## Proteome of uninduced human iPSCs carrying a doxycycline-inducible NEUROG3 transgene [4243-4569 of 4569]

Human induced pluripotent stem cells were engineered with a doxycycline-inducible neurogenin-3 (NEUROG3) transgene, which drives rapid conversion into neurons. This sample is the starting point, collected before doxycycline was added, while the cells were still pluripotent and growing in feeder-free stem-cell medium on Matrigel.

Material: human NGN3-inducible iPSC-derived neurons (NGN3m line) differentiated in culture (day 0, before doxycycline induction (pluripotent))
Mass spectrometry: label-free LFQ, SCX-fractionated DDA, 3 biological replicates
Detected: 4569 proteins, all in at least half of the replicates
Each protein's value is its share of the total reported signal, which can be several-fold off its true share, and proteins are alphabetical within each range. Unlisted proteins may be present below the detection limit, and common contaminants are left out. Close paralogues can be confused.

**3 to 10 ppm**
AARS2, Alanine--tRNA ligase, mitochondrial [Q5JTZ9]
ABL1, Tyrosine-protein kinase ABL1 [P00519]
ACP6, Lysophosphatidic acid phosphatase type 6 [Q9NPH0]
ACSF2, Medium-chain acyl-CoA ligase ACSF2, mitochondrial [Q96CM8]
ACTL8, Actin-like protein 8 [Q9H568]
ACTR8, Actin-related protein 8 [Q9H981]
AEBP2, Zinc finger protein AEBP2 [Q6ZN18]
AFF4, AF4/FMR2 family member 4 [Q9UHB7]
AGRN, Agrin [O00468]
ALKBH1, Nucleic acid dioxygenase ALKBH1 [Q13686]
ALKBH5, RNA demethylase ALKBH5 [Q6P6C2]
ANAPC10, Anaphase-promoting complex subunit 10 [Q9UM13]
ANK1, Ankyrin-1 [P16157]
ANKMY2, Ankyrin repeat and MYND domain-containing protein 2 [Q8IV38]
APBA2, Amyloid-beta A4 precursor protein-binding family A member 2 [Q99767]
APBB1, Amyloid beta precursor protein binding family B member 1 [O00213]
APOOL, MICOS complex subunit MIC27 [Q6UXV4]
ARHGAP18, Rho GTPase-activating protein 18 [Q8N392]
ARHGEF11, Rho guanine nucleotide exchange factor 11 [O15085]
ARID4A, AT-rich interactive domain-containing protein 4A [P29374]
ARMCX3, Armadillo repeat-containing X-linked protein 3 [Q9UH62]
ASAP1, Arf-GAP with SH3 domain, ANK repeat and PH domain-containing protein 1 [Q9ULH1]
ATAD2B, ATPase family AAA domain-containing protein 2B [Q9ULI0]
ATAD5, ATPase family AAA domain-containing protein 5 [Q96QE3]
ATG16L1, Autophagy-related protein 16-1 [Q676U5]
ATM, Serine-protein kinase ATM [Q13315]
BAG1, BAG family molecular chaperone regulator 1 [Q99933]
BARD1, BRCA1-associated RING domain protein 1 [Q99728]
BCL7B, B-cell CLL/lymphoma 7 protein family member B [Q9BQE9]
BDH1, D-beta-hydroxybutyrate dehydrogenase, mitochondrial [Q02338]
BICRA, BRD4-interacting chromatin-remodeling complex-associated protein [Q9NZM4]
BMP2K, BMP-2-inducible protein kinase [Q9NSY1]
BNIP1, Vesicle transport protein SEC20 [Q12981]
C1GALT1, Glycoprotein-N-acetylgalactosamine 3-beta-galactosyltransferase 1 [Q9NS00]
CABIN1, Calcineurin-binding protein cabin-1 [Q9Y6J0]
CACHD1, VWFA and cache domain-containing protein 1 [Q5VU97]
CAMKK2, Calcium/calmodulin-dependent protein kinase kinase 2 [Q96RR4]
CAMSAP2, Calmodulin-regulated spectrin-associated protein 2 [Q08AD1]
CARD11, Caspase recruitment domain-containing protein 11 [Q9BXL7]
CASP2, Caspase-2 [P42575]
CBFB, Core-binding factor subunit beta [Q13951]
CBLB, E3 ubiquitin-protein ligase CBL-B [Q13191]
CCDC88A, Girdin [Q3V6T2]
CCDC93, Coiled-coil domain-containing protein 93 [Q567U6]
CCDC97, Coiled-coil domain-containing protein 97 [Q96F63]
CD320, CD320 antigen [Q9NPF0]
CD55, Complement decay-accelerating factor [P08174]
CDC37L1, Hsp90 co-chaperone Cdc37-like 1 [Q7L3B6]
CDCA7, Cell division cycle-associated protein 7 [Q9BWT1]
CENPI, Centromere protein I [Q92674]
CEP350, Centrosome-associated protein 350 [Q5VT06]
CEP41, Centrosomal protein of 41 kDa [Q9BYV8]
CEP78, Centrosomal protein of 78 kDa [Q5JTW2]
CEP95, Centrosomal protein of 95 kDa [Q96GE4]
CERS2, Ceramide synthase 2 [Q96G23]
CFAP36, Cilia- and flagella-associated protein 36 [Q96G28]
CHD6, Chromodomain-helicase-DNA-binding protein 6 [Q8TD26]
CHFR, E3 ubiquitin-protein ligase CHFR [Q96EP1]
CINP, Cyclin-dependent kinase 2-interacting protein [Q9BW66]
CLYBL, Citramalyl-CoA lyase, mitochondrial [Q8N0X4]
COA5, Cytochrome c oxidase assembly factor 5 [Q86WW8]
COG1, Conserved oligomeric Golgi complex subunit 1 [Q8WTW3]
CORO1A, Coronin-1A [P31146]
CPPED1, Serine/threonine-protein phosphatase CPPED1 [Q9BRF8]
CRYBG1, Beta/gamma crystallin domain-containing protein 1 [Q9Y4K1]
CTU2, Cytoplasmic tRNA 2-thiolation protein 2 [Q2VPK5]
CWC25, Pre-mRNA-splicing factor CWC25 homolog [Q9NXE8]
CYB5R1, NADH-cytochrome b5 reductase 1 [Q9UHQ9]
DAPK1, Death-associated protein kinase 1 [P53355]
DCAKD, Dephospho-CoA kinase domain-containing protein [Q8WVC6]
DDX31, ATP-dependent DNA helicase DDX31 [Q9H8H2]
DHRS1, Dehydrogenase/reductase SDR family member 1 [Q96LJ7]
DLG5, Disks large homolog 5 [Q8TDM6]
DNAJC16, DnaJ homolog subfamily C member 16 [Q9Y2G8]
DNTTIP1, Deoxynucleotidyltransferase terminal-interacting protein 1 [Q9H147]
DPYSL4, Dihydropyrimidinase-related protein 4 [O14531]
DTX3, Probable E3 ubiquitin-protein ligase DTX3 [Q8N9I9]
DUS1L, tRNA-dihydrouridine(16/17) synthase [NAD(P)(+)]-like [Q6P1R4]
DUS3L, tRNA-dihydrouridine(47) synthase [NAD(P)(+)]-like [Q96G46]
DZIP3, E3 ubiquitin-protein ligase DZIP3 [Q86Y13]
EDIL3, EGF-like repeat and discoidin I-like domain-containing protein 3 [O43854]
EEF2K, Eukaryotic elongation factor 2 kinase [O00418]
EIF2AK3, Eukaryotic translation initiation factor 2-alpha kinase 3 [Q9NZJ5]
EPC1, Enhancer of polycomb homolog 1 [Q9H2F5]
EPC2, Enhancer of polycomb homolog 2 [Q52LR7]
EPHB2, Ephrin type-B receptor 2 [P29323]
EPN2, Epsin-2 [O95208]
EPS8L2, Epidermal growth factor receptor kinase substrate 8-like protein 2 [Q9H6S3]
ERVH48-1, Suppressyn [M5A8F1]
ESPL1, Separin [Q14674]
ESS2, Splicing factor ESS-2 homolog [Q96DF8]
EYA3, Protein phosphatase EYA3 [Q99504]
FARP2, FERM, ARHGEF and pleckstrin domain-containing protein 2 [O94887]
FAT3, Protocadherin Fat 3 [Q8TDW7]
FBXO22, F-box only protein 22 [Q8NEZ5]
FBXO28, F-box only protein 28 [Q9NVF7]
FBXW11, F-box/WD repeat-containing protein 11 [Q9UKB1]
FIGNL1, Fidgetin-like protein 1 [Q6PIW4]
FKBP1B, Peptidyl-prolyl cis-trans isomerase FKBP1B [P68106]
FLCN, Folliculin [Q8NFG4]
FLVCR1, Choline/ethanolamine transporter FLVCR1 [Q9Y5Y0]
FMNL2, Formin-like protein 2 [Q96PY5]
FNDC3A, Fibronectin type-III domain-containing protein 3A [Q9Y2H6]
FOXP1, Forkhead box protein P1 [Q9H334]
FOXRED1, FAD-dependent oxidoreductase domain-containing protein 1 [Q96CU9]
FRAS1, Extracellular matrix organizing protein FRAS1 [Q86XX4]
FRYL, Protein furry homolog-like [O94915]
GBA1, Lysosomal acid glucosylceramidase [P04062]
GCNT2, N-acetyllactosaminide beta-1,6-N-acetylglucosaminyl-transferase [Q8N0V5]
GGCX, Vitamin K-dependent gamma-carboxylase [P38435]
GGPS1, Geranylgeranyl pyrophosphate synthase [O95749]
GIGYF1, GRB10-interacting GYF protein 1 [O75420]
GIT2, ARF GTPase-activating protein GIT2 [Q14161]
GNB4, Guanine nucleotide-binding protein subunit beta-4 [Q9HAV0]
GPATCH1, G patch domain-containing protein 1 [Q9BRR8]
GPATCH8, G patch domain-containing protein 8 [Q9UKJ3]
GPC3, Glypican-3 [P51654]
GSTCD, Glutathione S-transferase C-terminal domain-containing protein [Q8NEC7]
GTF2IRD1, General transcription factor II-I repeat domain-containing protein 1 [Q9UHL9]
GTPBP3, 5-taurinomethyluridine-[tRNA] synthase subunit GTPB3, mitochondrial [Q969Y2]
GZF1, GDNF-inducible zinc finger protein 1 [Q9H116]
HECTD3, E3 ubiquitin-protein ligase HECTD3 [Q5T447]
HERC1, Probable E3 ubiquitin-protein ligase HERC1 [Q15751]
HGH1, Protein HGH1 homolog [Q9BTY7]
HJURP, Holliday junction recognition protein [Q8NCD3]
HOMER3, Homer protein homolog 3 [Q9NSC5]
HOOK3, Protein Hook homolog 3 [Q86VS8]
HPS3, BLOC-2 complex member HPS3 [Q969F9]
HS2ST1, Heparan sulfate 2-O-sulfotransferase 1 [Q7LGA3]
HSD17B11, Estradiol 17-beta-dehydrogenase 11 [Q8NBQ5]
HUS1, Checkpoint protein HUS1 [O60921]
ICE2, Little elongation complex subunit 2 [Q659A1]
IKBKG, NF-kappa-B essential modulator [Q9Y6K9]
INO80, Chromatin-remodeling ATPase INO80 [Q9ULG1]
IQCB1, IQ calmodulin-binding motif-containing protein 1 [Q15051]
ITCH, E3 ubiquitin-protein ligase Itchy homolog [Q96J02]
KANSL1, KAT8 regulatory NSL complex subunit 1 [Q7Z3B3]
KAT2A, Histone acetyltransferase KAT2A [Q92830]
KBTBD8, Kelch repeat and BTB domain-containing protein 8 [Q8NFY9]
KDM5C, Lysine-specific demethylase 5C [P41229]
KIAA1143, Uncharacterized protein KIAA1143 [Q96AT1]
KIAA1217, Sickle tail protein homolog [Q5T5P2]
KIAA1671, Uncharacterized protein KIAA1671 [Q9BY89]
KIF13B, Kinesin-like protein KIF13B [Q9NQT8]
KIF3A, Kinesin-like protein KIF3A [Q9Y496]
KIF5A, Kinesin heavy chain isoform 5A [Q12840]
KLC2, Kinesin light chain 2 [Q9H0B6]
KMT2B, Histone-lysine N-methyltransferase 2B [Q9UMN6]
LAMTOR4, Ragulator complex protein LAMTOR4 [Q0VGL1]
LDLR, Low-density lipoprotein receptor [P01130]
LLGL2, LLGL scribble cell polarity complex component 2 [Q6P1M3]
LRRC8A, Volume-regulated anion channel subunit LRRC8A [Q8IWT6]
LRRC8D, Volume-regulated anion channel subunit LRRC8D [Q7L1W4]
MAGEA4, Melanoma-associated antigen 4 [P43358]
MALT1, Mucosa-associated lymphoid tissue lymphoma translocation protein 1 [Q9UDY8]
MAU2, MAU2 chromatid cohesion factor homolog [Q9Y6X3]
MCAM, Cell surface glycoprotein MUC18 [P43121]
MECP2, Methyl-CpG-binding protein 2 [P51608]
MED4, Mediator of RNA polymerase II transcription subunit 4 [Q9NPJ6]
MED8, Mediator of RNA polymerase II transcription subunit 8 [Q96G25]
METTL25, Probable methyltransferase-like protein 25 [Q8N6Q8]
Mgu, Uroporphyrinogen-III synthase [P10746]
MICAL1, [F-actin]-monooxygenase MICAL1 [Q8TDZ2]
MIER2, Mesoderm induction early response protein 2 [Q8N344]
MINDY2, Ubiquitin carboxyl-terminal hydrolase MINDY-2 [Q8NBR6]
MINK1, Misshapen-like kinase 1 [Q8N4C8]
MIS12, Protein MIS12 homolog [Q9H081]
MOCS2, Molybdopterin synthase catalytic subunit [O96007]
MPC2, Mitochondrial pyruvate carrier 2 [O95563]
MPP7, MAGUK p55 subfamily member 7 [Q5T2T1]
MRPL18, Large ribosomal subunit protein uL18m [Q9H0U6]
MT1G, Metallothionein [H3BSS0]
MTCL1, Microtubule cross-linking factor 1 [Q9Y4B5]
MTHFR, Methylenetetrahydrofolate reductase (NADPH) [P42898]
MTMR10, Myotubularin-related protein 10 [Q9NXD2]
MTMR6, Phosphatidylinositol-3,5-bisphosphate 3-phosphatase MTMR6 [Q9Y217]
MTO1, 5-taurinomethyluridine-[tRNA] synthase subunit MTO1, mitochondrial [Q9Y2Z2]
MYBL2, Myb-related protein B [P10244]
MYCBP2, E3 ubiquitin-protein ligase MYCBP2 [O75592]
NAPRT, Nicotinate phosphoribosyltransferase [Q6XQN6]
NDUFB8, NADH dehydrogenase [ubiquinone] 1 beta subcomplex subunit 8, mitochondrial [O95169]
NECAP1, Adaptin ear-binding coat-associated protein 1 [Q8NC96]
NEDD1, Protein NEDD1 [Q8NHV4]
NEDD4L, E3 ubiquitin-protein ligase NEDD4-like [A0A1B0GVY1]
NEPRO, Nucleolus and neural progenitor protein [Q6NW34]
NSRP1, Nuclear speckle splicing regulatory protein 1 [Q9H0G5]
NT5DC3, 5'-nucleotidase domain-containing protein 3 [Q86UY8]
NUBPL, Iron-sulfur cluster transfer protein NUBPL [Q8TB37]
NUMBL, Numb-like protein [Q9Y6R0]
ODR4, Protein odr-4 homolog [Q5SWX8]
OIP5, Protein Mis18-beta [O43482]
OSBPL1A, Oxysterol-binding protein-related protein 1 [Q9BXW6]
OXNAD1, Oxidoreductase NAD-binding domain-containing protein 1 [Q96HP4]
PACSIN3, Protein kinase C and casein kinase substrate in neurons protein 3 [Q9UKS6]
PALD1, Paladin [Q9ULE6]
PALS1, Protein PALS1 [Q8N3R9]
PBXIP1, Pre-B-cell leukemia transcription factor-interacting protein 1 [Q96AQ6]
PCGF2, Polycomb group RING finger protein 2 [P35227]
PCMTD2, Protein-L-isoaspartate O-methyltransferase domain-containing protein 2 [Q9NV79]
PCNT, Pericentrin [O95613]
PDE4DIP, Myomegalin [Q5VU43]
PDZD4, PDZ domain-containing protein 4 [Q76G19]
PGGT1B, Geranylgeranyl transferase type-1 subunit beta [P53609]
PHF21A, PHD finger protein 21A [Q96BD5]
PIKFYVE, 1-phosphatidylinositol 3-phosphate 5-kinase [Q9Y2I7]
PJA2, E3 ubiquitin-protein ligase Praja-2 [O43164]
PLIN2, Perilipin-2 [Q99541]
PLXNB2, Plexin-B2 [O15031]
POGLUT2, Protein O-glucosyltransferase 2 [Q6UW63]
PPP1R21, Protein phosphatase 1 regulatory subunit 21 [Q6ZMI0]
PPP2R3A, Serine/threonine-protein phosphatase 2A regulatory subunit B'' subunit alpha [Q06190]
PRC1, Protein regulator of cytokinesis 1 [O43663]
PRDM14, PR domain zinc finger protein 14 [Q9GZV8]
PRKAR2B, cAMP-dependent protein kinase type II-beta regulatory subunit [P31323]
PRKCD, Protein kinase C delta type [Q05655]
PRR11, Proline-rich protein 11 [Q96HE9]
PTPRD, Receptor-type tyrosine-protein phosphatase delta [P23468]
PUS3, tRNA pseudouridine(38/39) synthase [Q9BZE2]
PWWP3A, PWWP domain-containing DNA repair factor 3A [Q2TAK8]
PYGM, Glycogen phosphorylase, muscle form [P11217]
RAB11FIP1, Rab11 family-interacting protein 1 [Q6WKZ4]
RAB11FIP4, Rab11 family-interacting protein 4 [Q86YS3]
RAB28, Ras-related protein Rab-28 [P51157]
RABEP2, Rab GTPase-binding effector protein 2 [Q9H5N1]
RALGAPB, Ral GTPase-activating protein subunit beta [Q86X10]
RANGRF, Ran guanine nucleotide release factor [Q9HD47]
RAPGEF2, Rap guanine nucleotide exchange factor 2 [A0A2R8YGD3]
RASA2, Ras GTPase-activating protein 2 [Q15283]
RASAL2, Ras GTPase-activating protein nGAP [Q9UJF2]
RBM15B, Putative RNA-binding protein 15B [Q8NDT2]
RBM38/RBM24, RNA-binding protein 38 [Q9H0Z9]
RESF1, Retroelement silencing factor 1 [Q9HCM1]
RGS10, Regulator of G-protein signaling 10 [O43665]
RICTOR, Rapamycin-insensitive companion of mTOR [Q6R327]
RNF181, E3 ubiquitin-protein ligase RNF181 [Q9P0P0]
RPAP2, Putative RNA polymerase II subunit B1 CTD phosphatase RPAP2 [Q8IXW5]
RTF2, Replication termination factor 2 [Q9BY42]
SACS, Sacsin [Q9NZJ4]
SALL1, Sal-like protein 1 [Q9NSC2]
SAP130, Histone deacetylase complex subunit SAP130 [Q9H0E3]
SEMA4D, Semaphorin-4D [Q92854]
SERPINE2, Glia-derived nexin [P07093]
SGO1, Shugoshin 1 [Q5FBB7]
SGO2, Shugoshin 2 [Q562F6]
SH2D4A, SH2 domain-containing protein 4A [Q9H788]
SHROOM2, Protein Shroom2 [Q13796]
SIPA1L3, Signal-induced proliferation-associated 1-like protein 3 [O60292]
SLAIN2, SLAIN motif-containing protein 2 [Q9P270]
SLC25A12, Electrogenic aspartate/glutamate antiporter SLC25A12, mitochondrial [O75746]
SLC35E1, Solute carrier family 35 member E1 [Q96K37]
SNIP1, Smad nuclear-interacting protein 1 [Q8TAD8]
SUFU, Suppressor of fused homolog [Q9UMX1]
SUN1, SUN domain-containing protein 1 [O94901]
SYN1, Synapsin-1 [P17600]
TACC1, Transforming acidic coiled-coil-containing protein 1 [O75410]
TAF2, Transcription initiation factor TFIID subunit 2 [Q6P1X5]
TBCK, TBC domain-containing protein kinase-like protein [Q8TEA7]
TBK1, Serine/threonine-protein kinase TBK1 [Q9UHD2]
TDG, G/T mismatch-specific thymine DNA glycosylase [Q13569]
TDRD3, Tudor domain-containing protein 3 [Q9H7E2]
TELO2, Telomere length regulation protein TEL2 homolog [Q9Y4R8]
TENM3, Teneurin-3 [Q9P273]
TFAP4, Transcription factor AP-4 [Q01664]
THAP12, 52 kDa repressor of the inhibitor of the protein kinase [O43422]
TINF2, TERF1-interacting nuclear factor 2 [Q9BSI4]
TMEM192, Transmembrane protein 192 [Q8IY95]
TNKS, Poly [ADP-ribose] polymerase tankyrase-1 [O95271]
TRAPPC6A, Trafficking protein particle complex subunit 6A [O75865]
TRERF1, Transcriptional-regulating factor 1 [Q96PN7]
TRIM13, E3 ubiquitin-protein ligase TRIM13 [O60858]
TRIM21, E3 ubiquitin-protein ligase TRIM21 [P19474]
TRIM32, E3 ubiquitin-protein ligase TRIM32 [Q13049]
TRIO, Triple functional domain protein [O75962]
TRMU, Mitochondrial tRNA-specific 2-thiouridylase 1 [O75648]
TRUB2, Pseudouridylate synthase TRUB2, mitochondrial [O95900]
TSEN34, tRNA-splicing endonuclease subunit Sen34 [Q9BSV6]
TSEN54, tRNA-splicing endonuclease subunit Sen54 [Q7Z6J9]
TUBGCP3, Gamma-tubulin complex component 3 [Q96CW5]
UACA, Uveal autoantigen with coiled-coil domains and ankyrin repeats [Q9BZF9]
UBAP1, Ubiquitin-associated protein 1 [Q9NZ09]
UBE2J2, Ubiquitin-conjugating enzyme E2 J2 [Q8N2K1]
UBXN8, UBX domain-containing protein 8 [O00124]
USP16, Ubiquitin carboxyl-terminal hydrolase 16 [Q9Y5T5]
USP25, Ubiquitin carboxyl-terminal hydrolase 25 [Q9UHP3]
USP32, Ubiquitin carboxyl-terminal hydrolase 32 [Q8NFA0]
USP34, Ubiquitin carboxyl-terminal hydrolase 34 [Q70CQ2]
USP36, Ubiquitin carboxyl-terminal hydrolase 36 [Q9P275]
USP37, Ubiquitin carboxyl-terminal hydrolase 37 [Q86T82]
VARS2, Valine--tRNA ligase, mitochondrial [B7ZL25]
VEZT, Vezatin [Q9HBM0]
VMA12, Vacuolar ATPase assembly protein VMA12 [Q8N511]
VPS13C, Intermembrane lipid transfer protein VPS13C [Q709C8]
VPS26C, Vacuolar protein sorting-associated protein 26C [O14972]
WDR35, WD repeat-containing protein 35 [Q9P2L0]
WDR89, WD repeat-containing protein 89 [Q96FK6]
WNK2, Serine/threonine-protein kinase WNK2 [Q9Y3S1]
WRNIP1, ATPase WRNIP1 [Q96S55]
XRN1, 5'-3' exoribonuclease 1 [Q8IZH2]
YEATS2, YEATS domain-containing protein 2 [Q9ULM3]
ZBTB9, Zinc finger and BTB domain-containing protein 9 [Q96C00]
ZC4H2, Zinc finger C4H2 domain-containing protein [Q9NQZ6]
ZCRB1, Zinc finger CCHC-type and RNA-binding motif-containing protein 1 [Q8TBF4]
ZFC3H1, Zinc finger C3H1 domain-containing protein [O60293]
ZFYVE16, Zinc finger FYVE domain-containing protein 16 [Q7Z3T8]
ZNF292, Zinc finger protein 292 [O60281]
ZNF3, Zinc finger protein 3 [P17036]
ZNF428, Zinc finger protein 428 [Q96B54]
ZNF589, Zinc finger protein 589 [Q86UQ0]
ZNF608, Zinc finger protein 608 [Q9ULD9]
ZNF618, Zinc finger protein 618 [Q5T7W0]
ZNF8, Zinc finger protein 8 [P17098]

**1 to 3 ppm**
CDC45, Cell division control protein 45 homolog [O75419]
DPYSL5, Dihydropyrimidinase-related protein 5 [Q9BPU6]
ITPR2, Inositol 1,4,5-trisphosphate-gated calcium channel ITPR2 [Q14571]
L1CAM, Neural cell adhesion molecule L1 [P32004]
MAP1A, Microtubule-associated protein 1A [P78559]
MPG, DNA-3-methyladenine glycosylase [P29372]
NEFM, Neurofilament medium polypeptide [P07197]
NEO1, Neogenin [Q92859]
NOL4L, Nucleolar protein 4-like [Q96MY1]
PLCB4, 1-phosphatidylinositol 4,5-bisphosphate phosphodiesterase beta-4 [Q15147]
PLOD2, Procollagen-lysine,2-oxoglutarate 5-dioxygenase 2 [O00469]
SHCBP1, SHC SH2 domain-binding protein 1 [Q8NEM2]
TAGLN3, Transgelin-3 [Q9UI15]
TERF2IP, Telomeric repeat-binding factor 2-interacting protein 1 [Q9NYB0]
UNC13B, Protein unc-13 homolog B [O14795]
ZBTB14, Zinc finger and BTB domain-containing protein 14 [O43829]